Valine--tRNA ligase (valS), Akkermansia muciniphila

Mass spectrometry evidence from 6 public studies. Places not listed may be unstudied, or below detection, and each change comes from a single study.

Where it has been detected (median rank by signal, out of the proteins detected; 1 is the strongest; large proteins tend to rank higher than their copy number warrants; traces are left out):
- cultured cells | rank 250 of 1400 (4 studies, 36 to 320)
- feces (Mus musculus with Bacteroides caecimuris with Akkermansia muciniphila) | rank 2000 of 3900 (1 study)

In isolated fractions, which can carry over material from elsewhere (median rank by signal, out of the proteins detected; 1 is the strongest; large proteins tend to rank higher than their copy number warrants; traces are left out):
- cultured cells, extracellular vesicles | rank 160 of 1200 (1 study)
- cultured cells, EV-free supernatant | rank 180 of 1000 (1 study)

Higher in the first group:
- added Akkermansia muciniphila vs Bacteroides caecimuris alone, in control mice — feces of gnotobiotic mice colonized with Bacteroides caecimuris — quantified only in wild type, +Akkermansia (n=6)
- added Akkermansia muciniphila vs Bacteroides caecimuris alone, in Hsp60-deleted mice — feces of gnotobiotic mice colonized with Bacteroides caecimuris — quantified only in Hsp60 deletion, +Akkermansia (n=6)